SSU1 (3-isopropylmalate dehydratase small subunit 1), Arabidopsis thaliana [Q9ZW85]

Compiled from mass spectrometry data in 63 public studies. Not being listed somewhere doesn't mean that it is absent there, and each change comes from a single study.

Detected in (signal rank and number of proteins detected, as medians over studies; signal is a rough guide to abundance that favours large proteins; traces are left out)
cell suspension culture  rank 290 of 4800 (1 study)
cultured cells  rank 320 of 3500 (3 studies, 220 to 400)
whole plant  rank 660 of 4600 (5 studies, 500 to 1700)
seedling  rank 670 of 3800 (19 studies, middle half 560 to 960)
root  rank 760 of 4800 (7 studies, 250 to 3200)
rosette  rank 540 of 2500 (5 studies, 190 to 610)
mature pollen  rank 680 of 3700 (1 study)
shoot  rank 710 of 4100 (6 studies, 280 to 900)
leaf  rank 600 of 2600 (13 studies, middle half 410 to 850)
dry seed  rank 700 of 2800 (1 study)
seedling (Arabidopsis thaliana with Actinacidiphila cocklensis)  rank 660 of 2400 (1 study)
seedling (Arabidopsis thaliana with Actinacidiphila bryophytorum)  rank 710 of 2400 (1 study)
seed  rank 1300 of 7800 (1 study)
leaf epidermis (Arabidopsis thaliana with Fusarium graminearum)  rank 1000 of 3600 (1 study)
embryo  rank 1100 of 1900 (1 study)
leaf epidermis  rank 1500 of 3700 (1 study)

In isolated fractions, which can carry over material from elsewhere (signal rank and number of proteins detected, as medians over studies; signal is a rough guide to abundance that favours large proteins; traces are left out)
cell suspension culture, soluble fraction  rank 380 of 6000 (1 study)
seedling, heat-stable proteome  rank 180 of 650 (1 study)
hypocotyl, cytosol  rank 410 of 2900 (1 study)
seed, monosomes  rank 1800 of 6300 (1 study)

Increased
26 h vs 6 h after imbibition — seeds of Arabidopsis thaliana Col-0 — 2.5× (n=3)
72 h vs 48 h after imbibition — seeds of Arabidopsis thaliana Col-0 — 2.3× (n=3)
clpc1 mutant vs wild type — seedlings of Arabidopsis thaliana Col-0 — 1.7× (n=3)
72 h white light vs 0 h (etiolated) — whole seedlings of Arabidopsis thaliana Col-0 grown 3 days in the dark — 1.6× (n=3)
96 h white light vs 0 h (etiolated) — whole seedlings of Arabidopsis thaliana Col-0 grown 3 days in the dark — 1.8× (n=3)
lincomycin vs untreated, in Col-0 — 6-day-old Arabidopsis thaliana Col-0 seedlings — 1.7× (n=3)

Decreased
iron deficiency vs control — rosette leaves of hydroponically grown Arabidopsis thaliana Col-0 plants — 2.9× (n=4)
simultaneous copper and iron deficiency vs control — rosette leaves of hydroponically grown Arabidopsis thaliana Col-0 plants — 2.1× (n=4)

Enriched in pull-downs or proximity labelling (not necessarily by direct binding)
GFP-FREE1 pull-down vs GFP alone — anti-GFP pull-downs from Arabidopsis thaliana seedlings — quantified only in GFP-FREE1 (n=3)